PP_0858, Aminotransferase, class I, Pseudomonas putida [Q88PJ2]

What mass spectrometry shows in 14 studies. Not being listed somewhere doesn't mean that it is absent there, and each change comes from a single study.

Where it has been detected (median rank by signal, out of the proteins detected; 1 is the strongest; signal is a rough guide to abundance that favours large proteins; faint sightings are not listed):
* cultured cells [no. 950 of 2000 (13 studies, middle half 810 to 1100)]

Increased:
* evolved strain LSM1 vs parental strain JE3692, both in glucose minimal medium, in cells of engineered Pseudomonas putida KT2440 strains: 4.1x (n=4)
* CRISPRi PP_0813+PP_0814+PP_0815 vs control strain, in Pseudomonas putida KT2440 CRISPRi strains engineered for isoprenol production: 3.5x (n=3)

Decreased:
* p-coumarate added to D-alanine and L-malate vs D-alanine and L-malate alone, in engineered Pseudomonas putida KT2440 strain grown in M9 minimal medium: 2.6x (n=3)
* isoprenol vs no isoprenol, in Pseudomonas putida KT2440 strain HGL0496 cultured in M9 glucose medium: 2.7x (n=3)
* isoprenol vs no isoprenol, in Pseudomonas putida KT2440 strain HGL0500 cultured in M9 glucose medium: 2.7x (n=3)
* isoprenol vs no isoprenol, in Pseudomonas putida KT2440 strain HGL0638 cultured in M9 glucose medium: 5.7x (n=3)
* 1 g/L isoprenol vs glucose, in Pseudomonas putida KT2440 wild-type cells carrying plasmid pTE518: 1.8x (n=2)
* 2 g/L isoprenol vs glucose, in Pseudomonas putida KT2440 wild-type cells carrying plasmid pTE518: 2.9x (n=2)